# N-alpha-acetyltransferase 35, NatC auxiliary subunit (NAA35), Homo sapiens [Q5VZE5] (entries 1 to 200 of 400)

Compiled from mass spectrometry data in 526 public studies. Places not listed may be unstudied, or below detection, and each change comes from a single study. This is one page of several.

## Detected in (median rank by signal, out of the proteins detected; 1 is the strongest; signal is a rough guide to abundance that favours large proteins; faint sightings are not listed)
- 143B cells [rank 150 of 4500 (1 study)]
- TEX cells [rank 1000 of 6800 (1 study)]
- cholangiocytes [rank 1200 of 7500 (1 study)]
- LS1034 cells [rank 1400 of 7900 (1 study)]
- embryoid bodies [rank 1300 of 7200 (1 study)]
- LM2 cells [rank 1400 of 7400 (1 study)]
- SNU-C5 cells (Homo sapiens with Escherichia coli) [rank 1500 of 9100 (1 study)]
- SNU-C5 cells [rank 1600 of 8000 (1 study)]
- mesangial cells [rank 1500 of 6800 (1 study)]
- fibroblasts (Homo sapiens with Murine respirovirus) [rank 1600 of 7300 (1 study)]
- A549 cells (Homo sapiens with Simian adenovirus Y25 with Severe acute respiratory syndrome coronavirus 2) [rank 1500 of 6400 (1 study)]
- foreskin fibroblasts [rank 1600 of 7200 (1 study)]
- NCI-H929 cells [rank 1800 of 8500 (1 study)]
- OVCAR-8 cells [rank 1600 of 6600 (1 study)]
- SCaBER cells [rank 1400 of 5400 (1 study)]
- THP-1 macrophages (Homo sapiens with Vaccinia virus) [rank 1700 of 7200 (1 study)]
- iPSC-derived neuronal cells [rank 1800 of 7600 (1 study)]
- cultured breast cell line [rank 1700 of 6900 (1 study)]
- HFFF2 cells [rank 1700 of 6700 (1 study)]
- hippocampus [rank 1500 of 5300 (1 study)]
- perirhinal cortex [rank 1500 of 4900 (1 study)]
- ovarian clear cell carcinoma cells [rank 1700 of 6100 (1 study)]
- CA1 region of hippocampus [rank 1600 of 5300 (1 study)]
- MRC-5 cells (Homo sapiens with Simian adenovirus Y25 with Severe acute respiratory syndrome coronavirus 2) [rank 1700 of 5900 (1 study)]
- entorhinal cortex [rank 1600 of 4800 (1 study)]
- DKFZ-BT40 cells [rank 1700 of 5600 (1 study)]
- HFFF-TERT fibroblasts (Homo sapiens with human cytomegalovirus) [rank 1700 of 5800 (1 study)]
- JJN-3 cells [rank 2100 of 8400 (1 study)]
- RC-K8 cells [rank 2100 of 7800 (1 study)]
- HaCaT cells (Homo sapiens with Human alphaherpesvirus 1) [rank 1800 of 5800 (1 study)]
- RCC4 cells [rank 1900 of 6300 (1 study)]
- iPSC-derived cortical neurons [rank 1600 of 4600 (1 study)]
- Hs 578T cells [rank 1800 of 5500 (1 study)]
- KBM-7 cells [rank 2100 of 7500 (1 study)]
- testis [rank 1800 of 5700 (1 study)]
- OCI-Ly1 cells [rank 2200 of 7900 (1 study)]
- skeletal muscle [rank 1700 of 4600 (2 studies)]
- MDA-MB-231-LM2 cells [rank 1800 of 5600 (1 study)]
- SKOV3-IP1 cells [rank 2000 of 6300 (1 study)]
- kidney tubular epithelial cells [rank 2400 of 9200 (1 study)]
- 1321N1 cells [rank 2600 of 11000 (1 study)]
- A549-hACE2 cells (Homo sapiens with Severe acute respiratory syndrome coronavirus 2) [rank 2000 of 6700 (1 study)]
- D283 Med cells [rank 2500 of 9600 (1 study)]
- DU145 cells [rank 2100 of 6200 (2 studies, 1500 to 2600)]
- MFM223 and MDA-MB-231 cells [rank 2200 of 6900 (1 study)]
- A549-hACE2 cells [rank 2100 of 6700 (1 study)]
- prefrontal cortex [rank 2400 of 8500 (1 study)]
- A549 cells (Homo sapiens with Severe acute respiratory syndrome coronavirus 2) [rank 2100 of 6000 (2 studies, 1500 to 2600)]
- hESC-derived organoids [rank 2300 of 7200 (1 study)]
- KM12L4a cells [rank 2000 of 5600 (1 study)]
- hTERT RPE-1 cells [rank 2400 of 7800 (2 studies, 1800 to 3000)]
- KM12 cells [rank 2100 of 5500 (2 studies, 1500 to 2600)]
- LS180 cells [rank 2900 of 11000 (1 study)]
- Calu-3 cells (Homo sapiens with Severe acute respiratory syndrome coronavirus 2) [rank 2400 of 7400 (3 studies, 1800 to 3600)]
- embryonic stem cells [rank 2400 of 7200 (5 studies, 1100 to 3800)]
- HL-60 cells [rank 2100 of 5500 (4 studies, 1700 to 3900)]
- HFFF-TERT fibroblasts (Homo sapiens with Vaccinia virus) [rank 2400 of 6900 (2 studies, 2200 to 2500)]
- lymphoma cell lines [rank 2700 of 9100 (1 study)]
- HFFF-TERT fibroblasts [rank 2400 of 6900 (2 studies, 2300 to 2400)]
- RKO cells [rank 2200 of 6100 (6 studies, 1300 to 3600)]
- A549 cells (Homo sapiens with Influenza A virus) [rank 2700 of 8600 (3 studies, 2400 to 3000)]
- iPSC-derived neural cells [rank 2600 of 8300 (1 study)]
- SK-BR-3 cells [rank 2100 of 5600 (1 study)]
- SW1990 cells [rank 2400 of 7000 (1 study)]
- QBI-293 cells [rank 2400 of 7000 (1 study)]
- H1792 cells [rank 1600 of 2900 (1 study)]
- fibroblasts [rank 2500 of 7000 (4 studies, 1700 to 5000)]
- A549 cells [rank 2500 of 7200 (19 studies, middle half 2300 to 3400)]
- EGI-1 cells [rank 2200 of 5800 (1 study)]
- lentoid bodies [rank 2800 of 8700 (1 study)]
- urothelial cells [rank 2600 of 7500 (1 study)]
- colorectal cancer organoids [rank 2400 of 6300 (2 studies, 1600 to 3100)]
- A2780 cells [rank 2600 of 7600 (2 studies, 2300 to 2900)]
- SK-MEL-28 cells [rank 3100 of 11000 (1 study)]
- HK-2 cells (Homo sapiens with Severe acute respiratory syndrome coronavirus 2) [rank 2000 of 4300 (1 study)]
- iPSC-derived cardiomyocyte differentiation culture [rank 2000 of 4400 (1 study)]
- NALM-6 cells [rank 2700 of 8100 (1 study)]
- MCF7 and T47D cells [rank 2600 of 7400 (1 study)]
- NCI-H1568 cells [rank 2600 of 7200 (1 study)]
- MDA-MB-468 cells [rank 2500 of 6700 (3 studies, 1600 to 3200)]
- MRC-5 cells [rank 2100 of 4700 (2 studies, 1900 to 2300)]
- urothelial cells (Homo sapiens with BK polyomavirus) [rank 2700 of 7500 (1 study)]
- U937 cells [rank 2500 of 6400 (3 studies, 1300 to 4200)]
- stem cell-derived cerebral organoids [rank 2300 of 5600 (1 study)]
- patient-derived tumoroids [rank 2500 of 6600 (1 study)]
- BT-20 cells [rank 2800 of 8100 (1 study)]
- HT-1080 cells [rank 2900 of 8500 (2 studies, 2900 to 3000)]
- T-ALL cells [rank 2700 of 7500 (1 study)]
- BT-549 cells [rank 2700 of 7000 (3 studies, 2500 to 3100)]
- trophectoderm-like cells [rank 3000 of 8600 (1 study)]
- valve interstitial cells [rank 2800 of 7600 (1 study)]
- neurons [rank 2400 of 5800 (1 study)]
- white matter [rank 2700 of 6900 (1 study)]
- SUM159PT cells [rank 2400 of 5600 (5 studies, 2000 to 3600)]
- GSC456 glioblastoma stem cells [rank 2700 of 7000 (1 study)]
- dermal microvascular endothelial cells [rank 2700 of 6700 (2 studies, 1800 to 3600)]
- medulloblastoma [rank 3000 of 8200 (1 study)]
- prostate cancer organoids [rank 2800 of 7100 (1 study)]
- pleura [rank 2400 of 5500 (1 study)]
- medulloblastoma tumor [rank 3000 of 8300 (1 study)]
- neural stem cells [rank 3000 of 8400 (2 studies, 2900 to 3200)]
- GP2d cells [rank 2600 of 6200 (1 study)]
- induced neurons [rank 2900 of 7600 (3 studies, 2500 to 3000)]
- glioblastoma cells [rank 3100 of 8700 (2 studies, 2900 to 3400)]
- liver [rank 2500 of 5400 (4 studies, 460 to 4000)]
- cancer cell lines [rank 2800 of 6900 (2 studies, 2100 to 3500)]
- LOUCY cells [rank 2100 of 3600 (1 study)]
- SW1463 cells [rank 3200 of 8600 (1 study)]
- iPSC-derived cardiac cells [rank 2800 of 6800 (1 study)]
- double-positive cells [rank 2600 of 5800 (1 study)]
- RPTEC/TERT1 cells [rank 2200 of 4000 (1 study)]
- fibroblasts (Homo sapiens with human cytomegalovirus) [rank 2800 of 6600 (1 study)]
- HaCaT cells [rank 3200 of 8400 (3 studies, 1800 to 3800)]
- telencephalic organoids [rank 2600 of 5900 (1 study)]
- SW620 cells [rank 2800 of 6800 (3 studies, 2100 to 4500)]
- renal proximal tubular epithelial cells [rank 3000 of 7500 (1 study)]
- iPSC-derived dopaminergic neurons [rank 3200 of 8800 (1 study)]
- Ewing sarcoma cells [rank 3000 of 7300 (1 study)]
- Ewing sarcoma xenograft tumors (Homo sapiens with Mus musculus) [rank 2600 of 5600 (1 study)]
- NCI-H1975 cells [rank 3100 of 7900 (1 study)]
- MEL202 R625G-DEG cells [rank 3100 of 7900 (1 study)]
- renal proximal tubular epithelial cells (Homo sapiens with BK polyomavirus) [rank 3000 of 7500 (1 study)]
- Caco-2 cells [rank 2900 of 6800 (3 studies, 2600 to 3300)]
- Panc 10.05 cells [rank 2600 of 5500 (1 study)]
- OECM-1 cells [rank 2900 of 6700 (1 study)]
- MDA-MB-231 cells [rank 2700 of 5900 (18 studies, middle half 2000 to 3600)]
- neural progenitor cells [rank 3000 of 7300 (3 studies, 2900 to 3700)]
- H1299 cells [rank 3100 of 7500 (2 studies, 2900 to 3200)]
- BJ-5ta cells [rank 2800 of 6400 (1 study)]
- trophoblast stem cells [rank 2600 of 5200 (2 studies, 2500 to 2600)]
- SW480 cells [rank 3000 of 6900 (7 studies, 1800 to 3900)]
- organotypic epidermis [rank 2900 of 6700 (1 study)]
- T47D cells [rank 2700 of 5700 (4 studies, 1800 to 3500)]
- PSN1 cells [rank 3400 of 8900 (1 study)]
- A673 cells [rank 2700 of 5900 (2 studies, 1700 to 3800)]
- pancreatic cancer cells [rank 3000 of 7000 (2 studies, 2300 to 3700)]
- HCT116 cells [rank 2900 of 6700 (18 studies, middle half 2500 to 3400)]
- MCF-7 cells [rank 2900 of 6600 (17 studies, middle half 2500 to 3100)]
- low-grade serous ovarian cancer cells [rank 2100 of 3400 (1 study)]
- N/TERT keratinocytes [rank 2500 of 4700 (1 study)]
- H441 cells [rank 3200 of 7700 (2 studies, 3000 to 3400)]
- T-REx-293 cells [rank 3000 of 7100 (2 studies, 2100 to 3900)]
- iPSC-derived astrocytes [rank 3000 of 6900 (3 studies, 2800 to 3600)]
- retinal pigment epithelium [rank 3100 of 7100 (1 study)]
- HEK293T cells [rank 3000 of 6700 (24 studies, middle half 2300 to 3600)]
- SK-OV-3 cells [rank 2400 of 4400 (2 studies, 2300 to 2500)]
- HPB-ALL cells [rank 2100 of 3200 (1 study)]
- CCRF-CEM cells [rank 2200 of 3600 (1 study)]
- PC-3 cells [rank 3200 of 7500 (5 studies, 2900 to 3500)]
- TIG-3 cells [rank 3000 of 6700 (1 study)]
- Calu-3 cells [rank 3200 of 7400 (2 studies, 2400 to 3900)]
- T cells [rank 2600 of 4900 (2 studies, 1700 to 3500)]
- iPSC-derived neurons [rank 3100 of 6900 (5 studies, 1200 to 3700)]
- induced pluripotent stem cells [rank 3300 of 7800 (12 studies, middle half 2600 to 3500)]
- KM12C cells [rank 3000 of 6800 (1 study)]
- BLM cells [rank 3200 of 7700 (1 study)]
- HEK293 cells [rank 3100 of 7100 (32 studies, middle half 2500 to 3800)]
- iPSC-derived astrocytes (Homo sapiens with JC polyomavirus) [rank 3200 of 7600 (1 study)]
- U-87 MG cells [rank 3300 of 7900 (2 studies, 2900 to 3700)]
- skin fibroblasts [rank 2800 of 5700 (3 studies, 2200 to 4900)]
- U2OS cells [rank 3200 of 7400 (9 studies, middle half 2800 to 3600)]
- KM12SM cells [rank 3100 of 6700 (1 study)]
- dentate gyrus [rank 2600 of 4900 (1 study)]
- SNU-423 cells [rank 3000 of 6600 (1 study)]
- ARPE-19 cells [rank 3000 of 6600 (2 studies, 3000 to 3100)]
- SK-N-SH cells (Homo sapiens with Severe acute respiratory syndrome coronavirus 2) [rank 2600 of 4600 (1 study)]
- NCI-H660 cells [rank 3700 of 9500 (1 study)]
- HFFF2 cells (Homo sapiens with Human betaherpesvirus 5) [rank 3100 of 6800 (1 study)]
- bone marrow mesenchymal stem cells [rank 2800 of 5500 (2 studies, 2300 to 3300)]
- cerebral organoids [rank 3100 of 6800 (5 studies, 2400 to 3700)]
- HEK293 Flp-In cells [rank 3500 of 8400 (1 study)]
- A-498 cells [rank 3300 of 7400 (1 study)]
- keratinocytes [rank 2500 of 4200 (3 studies, 2400 to 2600)]
- iPSC-derived midbrain progenitor cells [rank 3100 of 6700 (1 study)]
- Flp-In T-REx 293 cells [rank 3500 of 8300 (1 study)]
- MM.1S cells [rank 3300 of 7600 (2 studies, 3300 to 3400)]
- A375 cells [rank 3400 of 8000 (5 studies, 2600 to 4400)]
- synovial membrane [rank 3200 of 7000 (1 study)]
- SaOS-2 cells [rank 2800 of 5400 (2 studies, 2400 to 3200)]
- dermal fibroblasts [rank 3000 of 6100 (4 studies, 2100 to 3900)]
- iPSC-derived myoblasts [rank 2900 of 5700 (1 study)]
- JHOC-5 cells [rank 3200 of 6900 (2 studies, 3000 to 3500)]
- A549-ACE2 cells (Homo sapiens with Severe acute respiratory syndrome coronavirus 2) [rank 2900 of 5700 (3 studies, 2700 to 3500)]
- SH-SY5Y cells [rank 3600 of 8400 (9 studies, middle half 2900 to 4200)]
- BT-474 cells [rank 3000 of 5800 (4 studies, 1700 to 4100)]
- P12-ICHIKAWA cells [rank 2200 of 3300 (1 study)]
- SK-MEL-147 cells [rank 3500 of 8000 (1 study)]
- Flp-In 293 cells [rank 3400 of 7700 (1 study)]
- bladder cancer cell lines [rank 2700 of 4900 (1 study)]
- MIA PaCa-2 cells [rank 3100 of 6100 (8 studies, middle half 2500 to 3500)]
- umbilical vein endothelial cells [rank 3100 of 6200 (2 studies, 2700 to 3400)]
- BE(2)-C cells [rank 3400 of 7400 (1 study)]
- pluripotent stem cells [rank 3000 of 5600 (1 study)]
- MCF10A cells [rank 3300 of 7300 (4 studies, 2100 to 4300)]
- Ramos cells [rank 3200 of 6600 (3 studies, 2700 to 4600)]
- LNCaP AI cells [rank 3200 of 6700 (1 study)]
- placenta barrier model [rank 3300 of 7000 (1 study)]
- WaGa cells (Homo sapiens with Merkel cell polyomavirus) [rank 2600 of 4200 (1 study)]
- K029A cells [rank 3200 of 6600 (1 study)]
- fibroblasts (Homo sapiens with Human betaherpesvirus 5) [rank 3300 of 6900 (1 study)]